Mus musculus Mpzl2 Myelin protein zero-like protein 2

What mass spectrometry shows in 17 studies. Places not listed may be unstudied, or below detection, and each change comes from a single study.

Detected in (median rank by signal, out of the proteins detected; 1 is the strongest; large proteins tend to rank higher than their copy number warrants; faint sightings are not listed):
• pancreatic cancer cells	#2300 of 7100 (1 study)
• paw skin	#2500 of 6900 (2 studies, 1300 to 3700)
• hepatoma cells	#2900 of 8600 (1 study)
• stomach	#3500 of 7100 (1 study)
• pancreatic cancer organoids	#3200 of 5100 (1 study)
• liver	#5000 of 8700 (2 studies, 4400 to 5500)
• large intestine	#4900 of 7300 (1 study)
• dorsal root ganglion	#5900 of 8800 (2 studies, 5400 to 6500)
• colon	#6400 of 9400 (2 studies, 5900 to 6800)

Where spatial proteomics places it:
• plasma membrane	E14TG2a cells

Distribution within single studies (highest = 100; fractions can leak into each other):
• paw skin 100, sciatic nerve 15, dorsal root ganglion 12
• fractions of 4T1 cells: motile vesicles 100, small extracellular vesicles 21, blebbisomes 11, 2800 g pellet 8, down to large extracellular vesicles 6

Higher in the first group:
• brown adipose tissue of mice; Emc3 knockout vs floxed control: 2.8-fold (n=3)
• primary CD4+ T cells from mice transduced with a Foxk1 vector vs primary CD4+ T cells from mice transduced with an empty vector; FOXK1 overexpression vs empty vector, both activated with CD3/CD28 for 24 h: 1.8-fold (n=4)
• primary CD4+ T cells from mice transduced with an empty vector; CD3/CD28 activation for 24 h vs non-stimulated, empty vector: quantified only in Control 24 h (n=4)
• primary CD4+ T cells from mice transduced with an empty vector; CD3/CD28 activation for 48 h vs non-stimulated, empty vector: quantified only in Control 48 h (n=4)
• sciatic nerve of C57BL/6J mice; 14-week-old vs 4-week-old females: 1.7-fold (n=3)
• back skin of adult mice; imiquimod with vehicle gel vs vehicle gel only: 1.7-fold (n=6)
• murine T cells; hypoxia vs normoxia, wild type: 2.9-fold (n=4)

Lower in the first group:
• EpCAM+ colonic epithelial cells sorted from distal colon of C57BL/6 mice; wild-type C. rodentium-attached cells (6 dpi) vs uninfected: 1.4-fold (n=3)
• murine T cells; IRE1 knockout vs wild type: 1.8-fold (n=3)

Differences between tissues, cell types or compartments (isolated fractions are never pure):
• extracellular vesicles from mouse 4T1 breast cancer cells; MoVes vs small EVs: 5.4-fold higher (n=3)
• extracellular vesicles from mouse 4T1 breast cancer cells; MoVes vs large EVs: 13-fold higher (n=3)